## Metabolites identified in maternal and fetal samples from germ-free and specific-pathogen-free mice at embryonic day 16.5

Pregnant mice were either germ-free, with no microbes at all, or specific-pathogen-free, carrying a normal gut microbiota but no listed pathogens. Maternal and fetal samples were collected at embryonic day 16.5, late in mouse gestation, and analysed by untargeted liquid chromatography–tandem mass spectrometry. Compounds were named by matching fragment spectra to reference libraries, and all groups are pooled here.

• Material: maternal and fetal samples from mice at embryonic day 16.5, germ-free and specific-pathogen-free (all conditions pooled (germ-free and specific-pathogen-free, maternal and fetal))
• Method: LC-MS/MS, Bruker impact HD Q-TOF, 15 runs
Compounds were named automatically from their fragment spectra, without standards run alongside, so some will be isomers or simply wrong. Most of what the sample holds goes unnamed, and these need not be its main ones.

Compound,Runs seen in
Glutamic acid,9/15
Tyrosine,9/15
N6-Succinyladenosine,8/15
Inosine,4/15
N6-Succinyl-AMP,4/15
5'-Methylthioadenosine,3/15
Methionine,3/15
Pantothenic acid,2/15
Phenylalanine,2/15

Most of the matched compounds are amino acids or purine metabolites. N6-succinyladenosine and N6-succinyl-AMP (adenylosuccinate) belong to the adenylosuccinate steps of purine synthesis, and 5'-methylthioadenosine is a by-product of polyamine synthesis. The study does not say which maternal or fetal tissues were sampled, and maternal and fetal material is combined, so this list cannot be read as the content of any single tissue.